# mqnC – Cyclic dehypoxanthine futalosine synthase, Streptomyces coelicolor

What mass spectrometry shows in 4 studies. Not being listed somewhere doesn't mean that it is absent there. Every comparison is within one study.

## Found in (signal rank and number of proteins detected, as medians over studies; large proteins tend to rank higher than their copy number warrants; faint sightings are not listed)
cultured cells	#550 of 1800 (3 studies, 520 to 950)

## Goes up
Streptomyces coelicolor colonies grown on SFM agar | strain 2H1I vs wild type | 2.7× (n=3)
Streptomyces coelicolor colonies grown on SFM agar | strain 8H1B vs wild type | 1.8× (n=3)
Streptomyces coelicolor colonies grown on SFM agar | strain 9H1A vs wild type | 4.3× (n=3)
Streptomyces coelicolor colonies grown on SFM agar | strain 9H1B vs wild type | 1.6× (n=3)